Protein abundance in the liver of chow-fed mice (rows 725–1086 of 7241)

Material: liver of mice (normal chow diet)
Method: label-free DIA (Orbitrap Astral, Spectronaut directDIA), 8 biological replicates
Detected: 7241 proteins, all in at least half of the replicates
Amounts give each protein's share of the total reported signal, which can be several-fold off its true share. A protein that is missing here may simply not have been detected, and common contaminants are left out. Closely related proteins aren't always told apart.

| gene name | description | amount (%) | detected in |
| --- | --- | --- | --- |
| Rps20 | Small ribosomal subunit protein uS10 | 0.031 | 8/8 |
| Egfr | Epidermal growth factor receptor | 0.031 | 8/8 |
| Cyp8b1 | 7-alpha-hydroxycholest-4-en-3-one 12-alpha-hydroxylase | 0.031 | 8/8 |
| Capza1 | F-actin-capping protein subunit alpha-1 | 0.031 | 8/8 |
| Atp5mk | ATP synthase F(0) complex subunit k, mitochondrial | 0.031 | 8/8 |
| Sephs2 | Selenide, water dikinase 2 | 0.031 | 8/8 |
| Myh11 | Myosin-11 | 0.031 | 8/8 |
| Copa | Coatomer subunit alpha | 0.031 | 8/8 |
| Naca | Nascent polypeptide-associated complex subunit alpha, muscle-specific form | 0.031 | 8/8 |
| Capza2 | F-actin-capping protein subunit alpha-2 | 0.031 | 8/8 |
| Rab1b | Ras-related protein Rab-1B | 0.031 | 8/8 |
| Septin11 | Septin-11 | 0.031 | 8/8 |
| Gss | Glutathione synthetase | 0.031 | 8/8 |
| Naprt | Nicotinate phosphoribosyltransferase | 0.031 | 8/8 |
| Ehd3 | EH domain-containing protein 3 | 0.031 | 8/8 |
| Atp2a2 | Sarcoplasmic/endoplasmic reticulum calcium ATPase 2 | 0.031 | 8/8 |
| Hspa4 | Heat shock 70 kDa protein 4 | 0.031 | 8/8 |
| Sptbn1 | Spectrin beta chain, non-erythrocytic 1 | 0.03 | 8/8 |
| Ces1c | Carboxylesterase 1C | 0.03 | 8/8 |
| Flnb | Filamin-B | 0.03 | 8/8 |
| Erp44 | Endoplasmic reticulum resident protein 44 | 0.03 | 8/8 |
| Apoa4 | Apolipoprotein A-IV | 0.03 | 8/8 |
| Rab18 | Ras-related protein Rab-18 | 0.03 | 8/8 |
| Emc9 | ER membrane protein complex subunit 9 | 0.03 | 8/8 |
| Rabgef1 | Rab5 GDP/GTP exchange factor | 0.03 | 8/8 |
| Acta2 | Actin, aortic smooth muscle | 0.03 | 8/8 |
| Slc25a20 | Mitochondrial carnitine/acylcarnitine carrier protein | 0.03 | 8/8 |
| Tln1 | Talin-1 | 0.03 | 8/8 |
| Hnrnpd | Heterogeneous nuclear ribonucleoprotein D0 | 0.03 | 8/8 |
| Nit1 | Deaminated glutathione amidase | 0.03 | 8/8 |
| Rpl19 | Large ribosomal subunit protein eL19 | 0.03 | 8/8 |
| Sec31a | Protein transport protein Sec31A | 0.03 | 8/8 |
| Gatd3 | Glutamine amidotransferase-like class 1 domain-containing protein 3, mitochondrial | 0.03 | 8/8 |
| Hnrnpm | Heterogeneous nuclear ribonucleoprotein M | 0.03 | 8/8 |
| Aspg | 60 kDa lysophospholipase | 0.03 | 8/8 |
| Prxl2a | Peroxiredoxin-like 2A | 0.03 | 8/8 |
| Srsf3 | Serine/arginine-rich splicing factor 3 | 0.03 | 8/8 |
| Hsd17b8 | (3R)-3-hydroxyacyl-CoA dehydrogenase | 0.03 | 8/8 |
| Actr2 | Actin-related protein 2 | 0.03 | 8/8 |
| Hpx | Hemopexin | 0.03 | 8/8 |
| Actr3 | Actin-related protein 3 | 0.029 | 8/8 |
| Ttc36 | Tetratricopeptide repeat protein 36 | 0.029 | 8/8 |
| Ces1e | Carboxylesterase 1E | 0.029 | 8/8 |
| Samm50 | Sorting and assembly machinery component 50 homolog | 0.029 | 8/8 |
| Psmc4 | 26S proteasome regulatory subunit 6B | 0.029 | 8/8 |
| Xxylt1 | Xyloside xylosyltransferase 1 | 0.029 | 7/8 |
| Nsdhl | Sterol-4-alpha-carboxylate 3-dehydrogenase, decarboxylating | 0.029 | 8/8 |
| Rps14 | Small ribosomal subunit protein uS11 | 0.029 | 8/8 |
| Rps24 | Small ribosomal subunit protein eS24 | 0.029 | 8/8 |
| Rps26 | Small ribosomal subunit protein eS26 | 0.029 | 8/8 |
| Dpp3 | Dipeptidyl peptidase 3 | 0.029 | 8/8 |
| Ap1b1 | AP-1 complex subunit beta-1 | 0.029 | 8/8 |
| Psmd12 | 26S proteasome non-ATPase regulatory subunit 12 | 0.029 | 8/8 |
| Cdk16 | Cyclin-dependent kinase 16 | 0.029 | 8/8 |
| Hars1 | Histidine--tRNA ligase, cytoplasmic | 0.029 | 8/8 |
| Dhx9 | ATP-dependent RNA helicase A | 0.029 | 8/8 |
| Ftl1 | Ferritin light chain 1 | 0.029 | 8/8 |
| Lpcat3 | Lysophospholipid acyltransferase 5 | 0.029 | 8/8 |
| Sptan1 | Spectrin alpha chain, non-erythrocytic 1 | 0.028 | 8/8 |
| Mvp | Major vault protein | 0.028 | 8/8 |
| Acp1 | Low molecular weight phosphotyrosine protein phosphatase | 0.028 | 8/8 |
| Macroh2a1 | Core histone macro-H2A.1 | 0.028 | 8/8 |
| Iyd | Iodotyrosine deiodinase 1 | 0.028 | 8/8 |
| Hrg | Histidine-rich glycoprotein | 0.028 | 8/8 |
| Ddb1 | DNA damage-binding protein 1 | 0.028 | 8/8 |
| Rab5a | Ras-related protein Rab-5A | 0.028 | 8/8 |
| Fads2 | Acyl-CoA 6-desaturase | 0.028 | 8/8 |
| Tdo2 | Tryptophan 2,3-dioxygenase | 0.028 | 8/8 |
| Znhit6 | Box C/D snoRNA protein 1 | 0.028 | 8/8 |
| Ndufa6 | NADH dehydrogenase [ubiquinone] 1 alpha subcomplex subunit 6 | 0.028 | 8/8 |
| Acsl6 | Long-chain-fatty-acid--CoA ligase 6 | 0.028 | 8/8 |
| Ndufa5 | NADH dehydrogenase [ubiquinone] 1 alpha subcomplex subunit 5 | 0.028 | 8/8 |
| Acss2 | Acetyl-coenzyme A synthetase, cytoplasmic | 0.028 | 8/8 |
| Mtdh | Protein LYRIC | 0.028 | 8/8 |
| Impa1 | Inositol monophosphatase 1 | 0.027 | 8/8 |
| Dnm1l | Dynamin-1-like protein | 0.027 | 8/8 |
| Crot | Peroxisomal carnitine O-octanoyltransferase | 0.027 | 8/8 |
| Adhfe1 | Hydroxyacid-oxoacid transhydrogenase, mitochondrial | 0.027 | 8/8 |
| Snrpb | Small nuclear ribonucleoprotein-associated protein B | 0.027 | 8/8 |
| Ptrh2 | Peptidyl-tRNA hydrolase 2, mitochondrial | 0.027 | 8/8 |
| Gfm1 | Elongation factor G, mitochondrial | 0.027 | 8/8 |
| Psmc1 | 26S proteasome regulatory subunit 4 | 0.027 | 8/8 |
| Usp5 | Ubiquitin carboxyl-terminal hydrolase 5 | 0.027 | 8/8 |
| Kpnb1 | Importin subunit beta-1 | 0.027 | 8/8 |
| Echdc1 | Ethylmalonyl-CoA decarboxylase | 0.027 | 8/8 |
| Acy1 | Aminoacylase-1 | 0.027 | 8/8 |
| Irgm1 | Immunity-related GTPase family M protein 1 | 0.027 | 8/8 |
| Cox6c | Cytochrome c oxidase subunit 6C | 0.027 | 8/8 |
| Sqor | Sulfide:quinone oxidoreductase, mitochondrial | 0.027 | 8/8 |
| Uso1 | General vesicular transport factor p115 | 0.027 | 8/8 |
| Abcg2 | Broad substrate specificity ATP-binding cassette transporter ABCG2 | 0.027 | 8/8 |
| Hnrnpc | Heterogeneous nuclear ribonucleoproteins C1/C2 | 0.027 | 8/8 |
| Atp1a2 | Sodium/potassium-transporting ATPase subunit alpha-2 | 0.027 | 8/8 |
| Nipsnap3b | Protein NipSnap homolog 3B | 0.027 | 8/8 |
| Gnpnat1 | Glucosamine 6-phosphate N-acetyltransferase | 0.027 | 8/8 |
| Dera | Deoxyribose-phosphate aldolase | 0.027 | 8/8 |
| Psmd8 | 26S proteasome non-ATPase regulatory subunit 8 | 0.027 | 8/8 |
| Cdc42 | Cell division control protein 42 homolog | 0.027 | 8/8 |
| Copg1 | Coatomer subunit gamma-1 | 0.026 | 8/8 |
| Ddx21 | Nucleolar RNA helicase 2 | 0.026 | 8/8 |
| Slc35d2 | Nucleotide sugar transporter SLC35D2 | 0.026 | 8/8 |
| Rbmxl1 | RNA binding motif protein, X-linked-like-1 | 0.026 | 8/8 |
| Qars1 | Glutamine--tRNA ligase | 0.026 | 8/8 |
| Psmd7 | 26S proteasome non-ATPase regulatory subunit 7 | 0.026 | 8/8 |
| Nadk2 | NAD kinase 2, mitochondrial | 0.026 | 8/8 |
| Tpp2 | Tripeptidyl-peptidase 2 | 0.026 | 8/8 |
| Rab14 | Ras-related protein Rab-14 | 0.026 | 8/8 |
| Paics | Bifunctional phosphoribosylaminoimidazole carboxylase/phosphoribosylaminoimidazole succinocarboxamide synthetase | 0.026 | 8/8 |
| Pcyox1 | Prenylcysteine oxidase 1 | 0.026 | 8/8 |
| Hdgf | Hepatoma-derived growth factor | 0.026 | 8/8 |
| Ech1 | Delta(3,5)-Delta(2,4)-dienoyl-CoA isomerase, mitochondrial | 0.026 | 8/8 |
| Phyh | Phytanoyl-CoA dioxygenase, peroxisomal | 0.026 | 8/8 |
| Blmh | Bleomycin hydrolase | 0.026 | 8/8 |
| Timm13 | Mitochondrial import inner membrane translocase subunit Tim13 | 0.026 | 8/8 |
| Cox6b1 | Cytochrome c oxidase subunit 6B1 | 0.026 | 8/8 |
| Ddx1 | ATP-dependent RNA helicase DDX1 | 0.026 | 8/8 |
| Hnrnpab | Heterogeneous nuclear ribonucleoprotein A/B | 0.026 | 8/8 |
| Pdcd6ip | Programmed cell death 6-interacting protein | 0.026 | 8/8 |
| Ctnnd1 | Catenin delta-1 | 0.026 | 8/8 |
| Dglucy | D-glutamate cyclase, mitochondrial | 0.026 | 8/8 |
| Kng1 | Kininogen-1 | 0.026 | 8/8 |
| Rnh1 | Ribonuclease inhibitor | 0.026 | 8/8 |
| Eif3f | Eukaryotic translation initiation factor 3 subunit F | 0.026 | 8/8 |
| Tomm70 | Mitochondrial import receptor subunit TOM70 | 0.026 | 8/8 |
| Prep | Prolyl endopeptidase | 0.026 | 8/8 |
| Cstb | Cystatin-B | 0.025 | 8/8 |
| Afmid | Kynurenine formamidase | 0.025 | 8/8 |
| Atp5f1d | ATP synthase F(1) complex subunit delta, mitochondrial | 0.025 | 8/8 |
| Lonp2 | Lon protease homolog 2, peroxisomal | 0.025 | 8/8 |
| Mccc2 | Methylcrotonoyl-CoA carboxylase beta chain, mitochondrial | 0.025 | 8/8 |
| H2-K1 | H-2 class I histocompatibility antigen, K-B alpha chain | 0.025 | 8/8 |
| Col6a1 | Collagen alpha-1(VI) chain | 0.025 | 8/8 |
| Bckdha | 2-oxoisovalerate dehydrogenase subunit alpha, mitochondrial | 0.025 | 8/8 |
| Eif2s1 | Eukaryotic translation initiation factor 2 subunit 1 | 0.025 | 8/8 |
| Rps5 | Small ribosomal subunit protein uS7 | 0.025 | 8/8 |
| Ap2m1 | AP-2 complex subunit mu | 0.025 | 8/8 |
| Arl1 | ADP-ribosylation factor-like protein 1 | 0.025 | 8/8 |
| Farsa | Phenylalanine--tRNA ligase alpha subunit | 0.025 | 8/8 |
| Ces3b | Carboxylesterase 3B | 0.025 | 8/8 |
| Kyat3 | Kynurenine--oxoglutarate transaminase 3 | 0.025 | 8/8 |
| Nucb1 | Nucleobindin-1 | 0.025 | 8/8 |
| Kars1 | Lysine--tRNA ligase | 0.025 | 8/8 |
| Fahd1 | Oxaloacetate tautomerase FAHD1, mitochondrial | 0.025 | 8/8 |
| Acacb | Acetyl-CoA carboxylase 2 | 0.025 | 8/8 |
| Rnpep | Aminopeptidase B | 0.025 | 8/8 |
| Acad9 | Complex I assembly factor ACAD9, mitochondrial | 0.025 | 8/8 |
| Oxsr1 | Serine/threonine-protein kinase OSR1 | 0.025 | 8/8 |
| Rmdn2 | Regulator of microtubule dynamics protein 2 | 0.025 | 8/8 |
| Rpl35a | Large ribosomal subunit protein eL33 | 0.025 | 8/8 |
| Mpdu1 | Mannose-P-dolichol utilization defect 1 protein | 0.025 | 8/8 |
| Brcc3 | Lys-63-specific deubiquitinase BRCC36 | 0.025 | 8/8 |
| Eif3a | Eukaryotic translation initiation factor 3 subunit A | 0.024 | 8/8 |
| Echdc3 | Enoyl-CoA hydratase domain-containing protein 3, mitochondrial | 0.024 | 8/8 |
| Cbr4 | 3-oxoacyl-[acyl-carrier-protein] reductase | 0.024 | 8/8 |
| Isoc1 | Isochorismatase domain-containing protein 1 | 0.024 | 8/8 |
| Rps27l | Small ribosomal subunit protein eS27-like | 0.024 | 8/8 |
| Aars1 | Alanine--tRNA ligase, cytoplasmic | 0.024 | 8/8 |
| Scrn3 | Secernin-3 | 0.024 | 8/8 |
| Ufm1 | Ubiquitin-fold modifier 1 | 0.024 | 8/8 |
| Acbd5 | Acyl-CoA-binding domain-containing protein 5 | 0.024 | 8/8 |
| Manf | Mesencephalic astrocyte-derived neurotrophic factor | 0.024 | 8/8 |
| Pm20d1 | N-fatty-acyl-amino acid synthase/hydrolase PM20D1 | 0.024 | 8/8 |
| Hsd3b5 | NADPH-dependent 3-keto-steroid reductase Hsd3b5 | 0.024 | 8/8 |
| Ostf1 | Osteoclast-stimulating factor 1 | 0.024 | 8/8 |
| Iigp1 | Interferon-inducible GTPase 1 | 0.024 | 8/8 |
| Rpl17 | Large ribosomal subunit protein uL22 | 0.024 | 8/8 |
| Cpne3 | Copine-3 | 0.024 | 8/8 |
| Nudt19 | Acyl-coenzyme A diphosphatase NUDT19 | 0.024 | 8/8 |
| Atp6v0d1 | V-type proton ATPase subunit d 1 | 0.024 | 8/8 |
| Cyp2c40 | Cytochrome P450 2C40 | 0.024 | 8/8 |
| Mup3 | Major urinary protein 3 | 0.024 | 8/8 |
| Pnpo | Pyridoxine-5'-phosphate oxidase | 0.024 | 8/8 |
| Pmm2 | Phosphomannomutase 2 | 0.024 | 8/8 |
| Hdhd2 | Haloacid dehalogenase-like hydrolase domain-containing protein 2 | 0.024 | 8/8 |
| Scd1 | Acyl-CoA desaturase 1 | 0.024 | 8/8 |
| Rrbp1 | Ribosome-binding protein 1 | 0.024 | 8/8 |
| Ptgr3 | Prostaglandin reductase-3 | 0.024 | 8/8 |
| Fn1 | Fibronectin | 0.024 | 8/8 |
| Capzb | F-actin-capping protein subunit beta | 0.024 | 8/8 |
| Idh3a | Isocitrate dehydrogenase [NAD] subunit alpha, mitochondrial | 0.024 | 8/8 |
| Thrsp | Thyroid hormone-inducible hepatic protein | 0.024 | 8/8 |
| Rap1a | Ras-related protein Rap-1A | 0.024 | 8/8 |
| Rpl8 | Large ribosomal subunit protein uL2 | 0.024 | 8/8 |
| Pdcd6 | Programmed cell death protein 6 | 0.024 | 8/8 |
| Nags | N-acetylglutamate synthase, mitochondrial | 0.024 | 8/8 |
| Ptbp2 | Polypyrimidine tract-binding protein 2 | 0.024 | 8/8 |
| Slc67a1 | Solute carrier family 22 member 18 | 0.024 | 8/8 |
| Dnaja3 | DnaJ homolog subfamily A member 3, mitochondrial | 0.023 | 8/8 |
| Atp11c | Phospholipid-transporting ATPase 11C | 0.023 | 8/8 |
| Fus | RNA-binding protein FUS | 0.023 | 8/8 |
| Cnpy2 | Protein canopy homolog 2 | 0.023 | 8/8 |
| Hykk | Hydroxylysine kinase | 0.023 | 8/8 |
| Asgr1 | Asialoglycoprotein receptor 1 | 0.023 | 8/8 |
| Psmd1 | 26S proteasome non-ATPase regulatory subunit 1 | 0.023 | 8/8 |
| Ndufb11 | NADH dehydrogenase [ubiquinone] 1 beta subcomplex subunit 11, mitochondrial | 0.023 | 8/8 |
| Rpl27a | Large ribosomal subunit protein uL15 | 0.023 | 8/8 |
| Gclm | Glutamate--cysteine ligase regulatory subunit | 0.023 | 8/8 |
| Tpp1 | Tripeptidyl-peptidase 1 | 0.023 | 8/8 |
| Etf1 | Eukaryotic peptide chain release factor subunit 1 | 0.023 | 8/8 |
| Rpl3 | Large ribosomal subunit protein uL3 | 0.023 | 8/8 |
| Preb | Guanine nucleotide-exchange factor SEC12 | 0.023 | 8/8 |
| Pex14 | Peroxisomal membrane protein PEX14 | 0.023 | 8/8 |
| Ndufa2 | NADH dehydrogenase [ubiquinone] 1 alpha subcomplex subunit 2 | 0.023 | 8/8 |
| Hnrnph1 | Heterogeneous nuclear ribonucleoprotein H | 0.023 | 8/8 |
| Bckdhb | 2-oxoisovalerate dehydrogenase subunit beta, mitochondrial | 0.023 | 8/8 |
| Pfkfb1 | 6-phosphofructo-2-kinase/fructose-2,6-bisphosphatase 1 | 0.023 | 8/8 |
| Scly | Selenocysteine lyase | 0.023 | 8/8 |
| Sts | Steryl-sulfatase | 0.023 | 8/8 |
| Rpl10a | Large ribosomal subunit protein uL1 | 0.023 | 8/8 |
| Shpk | Sedoheptulokinase | 0.023 | 8/8 |
| Lgals1 | Galectin-1 | 0.023 | 8/8 |
| Adi1 | Acireductone dioxygenase | 0.023 | 8/8 |
| Pigr | Polymeric immunoglobulin receptor | 0.023 | 8/8 |
| Gstm7 | Glutathione S-transferase Mu 7 | 0.023 | 8/8 |
| Atic | Bifunctional purine biosynthesis protein ATIC | 0.023 | 8/8 |
| Tmem256 | Transmembrane protein 256 | 0.023 | 8/8 |
| Anxa4 | Annexin A4 | 0.022 | 8/8 |
| Scpep1 | Retinoid-inducible serine carboxypeptidase | 0.022 | 8/8 |
| Yars1 | Tyrosine--tRNA ligase, cytoplasmic | 0.022 | 8/8 |
| Serpina3k | Serine protease inhibitor A3K | 0.022 | 8/8 |
| Ufl1 | E3 UFM1-protein ligase 1 | 0.022 | 8/8 |
| Gpam | Glycerol-3-phosphate acyltransferase 1, mitochondrial | 0.022 | 8/8 |
| Ctnna1 | Catenin alpha-1 | 0.022 | 8/8 |
| Pafah1b2 | Platelet-activating factor acetylhydrolase IB subunit alpha2 | 0.022 | 8/8 |
| Acot7 | Cytosolic acyl coenzyme A thioester hydrolase | 0.022 | 8/8 |
| Cpq | Carboxypeptidase Q | 0.022 | 8/8 |
| Cox6a1 | Cytochrome c oxidase subunit 6A1, mitochondrial | 0.022 | 8/8 |
| Ppa2 | Inorganic pyrophosphatase 2, mitochondrial | 0.022 | 8/8 |
| Vps35 | Vacuolar protein sorting-associated protein 35 | 0.022 | 8/8 |
| Vps26a | Vacuolar protein sorting-associated protein 26A | 0.022 | 8/8 |
| Pon3 | Serum paraoxonase/lactonase 3 | 0.022 | 8/8 |
| Vapa | Vesicle-associated membrane protein-associated protein A | 0.022 | 8/8 |
| Sds | L-serine dehydratase/L-threonine deaminase | 0.022 | 8/8 |
| Coq9 | Ubiquinone biosynthesis protein COQ9, mitochondrial | 0.022 | 8/8 |
| Arid1a | AT-rich interactive domain-containing protein 1A | 0.022 | 8/8 |
| Cluh | Clustered mitochondria protein homolog | 0.022 | 8/8 |
| Mlec | Malectin | 0.022 | 8/8 |
| Ndufb1 | NADH dehydrogenase [ubiquinone] 1 beta subcomplex subunit 1 | 0.022 | 8/8 |
| Mlycd | Malonyl-CoA decarboxylase, mitochondrial | 0.022 | 8/8 |
| Snrpd3 | Small nuclear ribonucleoprotein Sm D3 | 0.022 | 8/8 |
| Mbl2 | Mannose-binding protein C | 0.022 | 8/8 |
| Mblac2 | Acyl-coenzyme A thioesterase MBLAC2 | 0.022 | 8/8 |
| Cisd1 | CDGSH iron-sulfur domain-containing protein 1 | 0.022 | 8/8 |
| Tmed10 | Transmembrane emp24 domain-containing protein 10 | 0.022 | 8/8 |
| Asah1 | Acid ceramidase | 0.022 | 8/8 |
| Rbbp4 | Histone-binding protein RBBP4 | 0.022 | 8/8 |
| Acot12 | Acetyl-coenzyme A thioesterase | 0.022 | 8/8 |
| Ndufs4 | NADH dehydrogenase [ubiquinone] iron-sulfur protein 4, mitochondrial | 0.022 | 8/8 |
| Poldip2 | Polymerase delta-interacting protein 2 | 0.022 | 8/8 |
| Gck | Hexokinase-4 | 0.022 | 8/8 |
| Mrps34 | Small ribosomal subunit protein mS34 | 0.022 | 8/8 |
| Cct7 | T-complex protein 1 subunit eta | 0.022 | 8/8 |
| Snx2 | Sorting nexin-2 | 0.022 | 8/8 |
| Ddc | Aromatic-L-amino-acid decarboxylase | 0.022 | 8/8 |
| Aox1 | Aldehyde oxidase 1 | 0.021 | 8/8 |
| Rpl35 | Large ribosomal subunit protein uL29 | 0.021 | 8/8 |
| Urad | 2-oxo-4-hydroxy-4-carboxy-5-ureidoimidazoline decarboxylase | 0.021 | 8/8 |
| Serpinb1a | Leukocyte elastase inhibitor A | 0.021 | 8/8 |
| Caprin1 | Caprin-1 | 0.021 | 8/8 |
| Xylb | Xylulose kinase | 0.021 | 8/8 |
| Sacm1l | Phosphatidylinositol-3-phosphatase SAC1 | 0.021 | 8/8 |
| Snx3 | Sorting nexin-3 | 0.021 | 8/8 |
| Dhrs7b | Dehydrogenase/reductase SDR family member 7B | 0.021 | 8/8 |
| Stard5 | StAR-related lipid transfer protein 5 | 0.021 | 8/8 |
| Cacybp | Calcyclin-binding protein | 0.021 | 8/8 |
| Tmco1 | Calcium load-activated calcium channel | 0.021 | 8/8 |
| Ap2a2 | AP-2 complex subunit alpha-2 | 0.021 | 8/8 |
| Timm44 | Mitochondrial import inner membrane translocase subunit TIM44 | 0.021 | 8/8 |
| Hnrnpa1 | Heterogeneous nuclear ribonucleoprotein A1 | 0.021 | 8/8 |
| Tmem33 | Transmembrane protein 33 | 0.021 | 8/8 |
| Ndufb4 | NADH dehydrogenase [ubiquinone] 1 beta subcomplex subunit 4 | 0.021 | 8/8 |
| Tram1 | Translocating chain-associated membrane protein 1 | 0.021 | 8/8 |
| Hnrnpu | Heterogeneous nuclear ribonucleoprotein U | 0.021 | 8/8 |
| Rsu1 | Ras suppressor protein 1 | 0.021 | 8/8 |
| Abcc6 | ATP-binding cassette sub-family C member 6 | 0.021 | 8/8 |
| Ndufb8 | NADH dehydrogenase [ubiquinone] 1 beta subcomplex subunit 8, mitochondrial | 0.021 | 8/8 |
| Iars2 | Isoleucine--tRNA ligase, mitochondrial | 0.021 | 8/8 |
| Pxmp4 | Peroxisomal membrane protein 4 | 0.021 | 8/8 |
| Usp10 | Ubiquitin carboxyl-terminal hydrolase 10 | 0.021 | 8/8 |
| Pdk1 | [Pyruvate dehydrogenase (acetyl-transferring)] kinase isozyme 1, mitochondrial | 0.021 | 8/8 |
| Cryl1 | Lambda-crystallin homolog | 0.021 | 8/8 |
| Syncrip | Heterogeneous nuclear ribonucleoprotein Q | 0.021 | 8/8 |
| Cyp7b1 | Cytochrome P450 7B1 | 0.021 | 8/8 |
| Pdlim5 | PDZ and LIM domain protein 5 | 0.021 | 8/8 |
| Atp5mj | ATP synthase F(0) complex subunit j, mitochondrial | 0.021 | 8/8 |
| L2hgdh | L-2-hydroxyglutarate dehydrogenase, mitochondrial | 0.021 | 8/8 |
| Prkcsh | Glucosidase 2 subunit beta | 0.021 | 8/8 |
| Arpc5l | Actin-related protein 2/3 complex subunit 5-like protein | 0.021 | 8/8 |
| Ndufb3 | NADH dehydrogenase [ubiquinone] 1 beta subcomplex subunit 3 | 0.021 | 8/8 |
| Rad23b | UV excision repair protein RAD23 homolog B | 0.021 | 8/8 |
| Auh | Methylglutaconyl-CoA hydratase, mitochondrial | 0.021 | 8/8 |
| Cyp4a10 | Cytochrome P450 4A10 | 0.02 | 8/8 |
| Tpd52l2 | Tumor protein D54 | 0.02 | 8/8 |
| Srsf1 | Serine/arginine-rich splicing factor 1 | 0.02 | 8/8 |
| Ubr4 | E3 ubiquitin-protein ligase UBR4 | 0.02 | 8/8 |
| Paxbp1 | PAX3- and PAX7-binding protein 1 | 0.02 | 8/8 |
| Tmed9 | Transmembrane emp24 domain-containing protein 9 | 0.02 | 8/8 |
| Dhcr24 | Delta(24)-sterol reductase | 0.02 | 8/8 |
| Tpm3 | Tropomyosin alpha-3 chain | 0.02 | 8/8 |
| Dynll2 | Dynein light chain 2, cytoplasmic | 0.02 | 8/8 |
| Col1a1 | Collagen alpha-1(I) chain | 0.02 | 8/8 |
| Slc25a22 | Mitochondrial glutamate carrier 1 | 0.02 | 8/8 |
| Fkbp3 | Peptidyl-prolyl cis-trans isomerase FKBP3 | 0.02 | 8/8 |
| Sh3bgrl | Adapter Sh3bgrl | 0.02 | 8/8 |
| Ddi2 | Protein DDI1 homolog 2 | 0.02 | 8/8 |
| Ipo5 | Importin-5 | 0.02 | 8/8 |
| Cept1 | Choline/ethanolaminephosphotransferase 1 | 0.02 | 8/8 |
| Sec22b | Vesicle-trafficking protein SEC22b | 0.02 | 8/8 |
| Hnrnpl | Heterogeneous nuclear ribonucleoprotein L | 0.02 | 8/8 |
| Dnajb11 | DnaJ homolog subfamily B member 11 | 0.02 | 8/8 |
| Ctsb | Cathepsin B | 0.02 | 8/8 |
| Slc22a1 | Solute carrier family 22 member 1 | 0.02 | 8/8 |
| Sec24a | Protein transport protein Sec24A | 0.02 | 8/8 |
| Dnm2 | Dynamin-2 | 0.02 | 8/8 |
| Anxa2 | Annexin A2 | 0.02 | 8/8 |
| Psme2 | Proteasome activator complex subunit 2 | 0.02 | 8/8 |
| Myo1b | Unconventional myosin-Ib | 0.02 | 8/8 |
| Ilk | Scaffold protein ILK | 0.02 | 8/8 |
| Pkm | Pyruvate kinase PKM | 0.02 | 8/8 |
| Copb1 | Coatomer subunit beta | 0.02 | 8/8 |
| Uchl5 | Ubiquitin carboxyl-terminal hydrolase isozyme L5 | 0.02 | 8/8 |
| Arpc5 | Actin-related protein 2/3 complex subunit 5 | 0.02 | 8/8 |
| Gnai2 | Guanine nucleotide-binding protein G(i) subunit alpha-2 | 0.02 | 8/8 |
| Ptms | Parathymosin | 0.02 | 8/8 |
| Arhgdia | Rho GDP-dissociation inhibitor 1 | 0.02 | 8/8 |
| Txndc17 | Thioredoxin domain-containing protein 17 | 0.02 | 8/8 |
| Plxnb2 | Plexin-B2 | 0.02 | 8/8 |
| Arf4 | ADP-ribosylation factor 4 | 0.02 | 8/8 |
| Copz1 | Coatomer subunit zeta-1 | 0.02 | 8/8 |
| Get3 | ATPase GET3 | 0.02 | 8/8 |
| Eif3b | Eukaryotic translation initiation factor 3 subunit B | 0.02 | 8/8 |
| Picalm | Phosphatidylinositol-binding clathrin assembly protein | 0.019 | 8/8 |
| Bsg | Basigin | 0.019 | 8/8 |
| Nat8f5 | Probable N-acetyltransferase family 8 member 5 | 0.019 | 8/8 |
| Cyp51a1 | Lanosterol 14-alpha demethylase | 0.019 | 8/8 |
| Rab10 | Ras-related protein Rab-10 | 0.019 | 8/8 |
| Prodh2 | Hydroxyproline dehydrogenase | 0.019 | 8/8 |
| Clic1 | Chloride intracellular channel protein 1 | 0.019 | 8/8 |
| Nsfl1c | NSFL1 cofactor p47 | 0.019 | 8/8 |
| Gstm4 | Glutathione S-transferase Mu 4 | 0.019 | 8/8 |
| Uggt1 | UDP-glucose:glycoprotein glucosyltransferase 1 | 0.019 | 8/8 |
| Plin2 | Perilipin-2 | 0.019 | 8/8 |
| Txnrd1 | Thioredoxin reductase 1, cytoplasmic | 0.019 | 8/8 |
| Snx5 | Sorting nexin-5 | 0.019 | 8/8 |
| Gpd2 | Glycerol-3-phosphate dehydrogenase, mitochondrial | 0.019 | 8/8 |
| Vwa5a | von Willebrand factor A domain-containing protein 5A | 0.019 | 8/8 |
| Srp54 | Signal recognition particle subunit SRP54 | 0.019 | 8/8 |
| Ndufa12 | NADH dehydrogenase [ubiquinone] 1 alpha subcomplex subunit 12 | 0.019 | 8/8 |
| Top1 | DNA topoisomerase 1 | 0.019 | 8/8 |
| Septin9 | Septin-9 | 0.019 | 8/8 |
| Ndufc2 | NADH dehydrogenase [ubiquinone] 1 subunit C2 | 0.019 | 8/8 |
| Carhsp1 | Calcium-regulated heat stable protein 1 | 0.019 | 8/8 |
| Cers2 | Ceramide synthase 2 | 0.019 | 8/8 |
| Gimap4 | GTPase IMAP family member 4 | 0.019 | 8/8 |
| Bcap31 | B-cell receptor-associated protein 31 | 0.019 | 8/8 |
| Clybl | Citramalyl-CoA lyase, mitochondrial | 0.019 | 8/8 |
| Gnb2 | Guanine nucleotide-binding protein G(I)/G(S)/G(T) subunit beta-2 | 0.019 | 8/8 |
| Nat2 | Arylamine N-acetyltransferase 2 | 0.019 | 8/8 |
| Mtnd4 | NADH-ubiquinone oxidoreductase chain 4 | 0.019 | 8/8 |
| Gmps | GMP synthase [glutamine-hydrolyzing] | 0.019 | 8/8 |
| Amt | Aminomethyltransferase, mitochondrial | 0.019 | 8/8 |
| Rpl23 | Large ribosomal subunit protein uL14 | 0.018 | 8/8 |